# Arabidopsis thaliana GDH2 (Glutamate dehydrogenase 2)

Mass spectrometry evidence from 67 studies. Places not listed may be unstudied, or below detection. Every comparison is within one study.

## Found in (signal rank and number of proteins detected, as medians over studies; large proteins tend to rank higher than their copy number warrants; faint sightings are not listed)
- cell suspension culture | rank 24 of 4800 (1 study)
- root | rank 110 of 4800 (7 studies, 2 to 180)
- cultured cells | rank 220 of 3500 (3 studies, 63 to 600)
- leaf epidermis (Arabidopsis thaliana with Fusarium graminearum) | rank 240 of 3600 (1 study)
- leaf trichomes | rank 120 of 940 (1 study)
- leaf epidermis | rank 270 of 3700 (1 study)
- seedling | rank 340 of 3800 (20 studies, middle half 270 to 440)
- shoot | rank 410 of 4400 (5 studies, 33 to 1800)
- seedling (Arabidopsis thaliana with Actinacidiphila cocklensis) | rank 310 of 2400 (1 study)
- seedling (Arabidopsis thaliana with Actinacidiphila bryophytorum) | rank 320 of 2400 (1 study)
- whole plant | rank 470 of 4600 (5 studies, 170 to 3000)
- dry seed | rank 490 of 2800 (1 study)
- mature pollen | rank 750 of 3700 (1 study)
- embryo | rank 570 of 1900 (1 study)
- seed | rank 630 of 1400 (3 studies, 490 to 970)
- rosette | rank 1600 of 3800 (3 studies, 960 to 1900)
- leaf | rank 1700 of 3000 (8 studies, middle half 840 to 2000)

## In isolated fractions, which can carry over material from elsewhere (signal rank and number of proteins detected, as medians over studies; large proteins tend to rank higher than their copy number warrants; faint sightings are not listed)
- cell suspension culture, soluble fraction | rank 99 of 6000 (1 study)
- pollen, mitochondria | rank 48 of 880 (1 study)
- hypocotyl, cytosol | rank 150 of 2900 (1 study)
- seedling-fungus co-culture, culture medium (Arabidopsis thaliana with Trichoderma harzianum) | rank 68 of 560 (1 study)
- cotyledon, soluble fraction | rank 210 of 1800 (1 study)
- germinating seed, heat-stable proteome | rank 120 of 490 (1 study)
- seedling, heat-stable proteome | rank 180 of 650 (1 study)
- seed, monosomes | rank 760 of 6300 (1 study)
- leaf apoplast, apoplastic fluid (Arabidopsis thaliana with Albugo candida) | rank 550 of 2000 (1 study)
- seed, polysomes | rank 890 of 5300 (1 study)

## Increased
- iron deficiency vs control, in rosette leaves of hydroponically grown Arabidopsis thaliana Col-0 plants: 1.8× (n=4)
- simultaneous copper and iron deficiency vs control, in rosette leaves of hydroponically grown Arabidopsis thaliana Col-0 plants: 2× (n=4)
- G. diazotrophicus PAL5 volatiles (21 days) vs no volatiles, in roots of Arabidopsis thaliana seedlings: 2.2× (n=3)
- gun1-101 clpc1 double mutant (20 days) vs wild type (11 days), in seedlings of Arabidopsis thaliana Col-0: 2.4× (n=3)
- lincomycin vs untreated, in Col-0, in 6-day-old Arabidopsis thaliana Col-0 seedlings: 1.6× (n=3)
- lincomycin vs untreated, in gun1-102 mutant, in 6-day-old Arabidopsis thaliana gun1-102 mutant seedlings: 1.7× (n=3)
- var1-1 mutant vs wild type, under cold stress at 12 °C, in whole Arabidopsis thaliana plants: 4.2× (n=3)
- proUBQ10::sfGFP-MfnG (OMY-producing) vs wild type, in shoots of 14-day-old Arabidopsis thaliana seedlings grown on MS Gelzan plates: 1.6× (n=3)
- carbon starvation vs control with carbon, in Arabidopsis thaliana Col-0 plants: 4× (n=4)
- carbon starvation vs control with carbon, in atg5 knockout, in Arabidopsis thaliana plants: 3.5× (n=4)
- carbon starvation vs control with carbon, in atg7 knockout, in Arabidopsis thaliana plants: 3.9× (n=4)
- carbon starvation vs control with carbon, in atg8 nine-gene mutant, in Arabidopsis thaliana plants: 3.3× (n=4)

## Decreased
- cold acclimation vs non-acclimated, in apoplastic cell wall-associated proteins extracted with CaCl2 from rosettes of Arabidopsis thaliana accession Col-0: 1.5× (n=4)
- 72 h vs 48 h after imbibition, in seeds of Arabidopsis thaliana Col-0: 1.8× (n=3)
- rof1 rof2 double mutant vs wild type, both at 22 °C, in rof1 rof2 double mutant Arabidopsis thaliana seedlings vs wild-type Arabidopsis thaliana seedlings: 2× (n=3)
- nitrogen starvation vs control with nitrogen, in Arabidopsis thaliana Col-0 plants: 1.6× (n=4)
- nitrogen starvation vs control with nitrogen, in atg5 knockout, in Arabidopsis thaliana plants: 1.6× (n=4)
- nitrogen starvation vs control with nitrogen, in atg7 knockout, in Arabidopsis thaliana plants: 1.8× (n=4)
- nitrogen starvation vs control with nitrogen, in atg8 nine-gene mutant, in Arabidopsis thaliana plants: 2× (n=4)

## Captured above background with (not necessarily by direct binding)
- IMTACT affinity-purified vs crude mitochondrial fraction, flower buds, in mitochondria from flower buds of Arabidopsis thaliana expressing the IMTACT construct: 2.3× (n=4)
- YFP-PAD4 pull-down vs YFP alone, in GFP-trap pull-downs from rosette leaves of Arabidopsis thaliana 6 h after Pf0-1 avrRps4 infiltration: 3.3× (n=4)
- mRACE pull-down of MTF-labelled mitochondria vs wild-type negative control, seedlings, in mRACE affinity purifications from seedlings of Arabidopsis thaliana: 3.1× (n=4)
- TurboID-ROP6 pull-down vs TurboID-YFP alone, both mock-treated, in streptavidin pull-downs from 7-day-old Arabidopsis thaliana seedlings expressing TurboID-Venus-ROP6 vs streptavidin pull-downs from 7-day-old Arabidopsis thaliana seedlings expressing TurboID-YFP: 8× (n=3)

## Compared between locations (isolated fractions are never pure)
- purified trichomes vs trichome-depleted leaf, in Arabidopsis thaliana: 5.6× higher (n=4)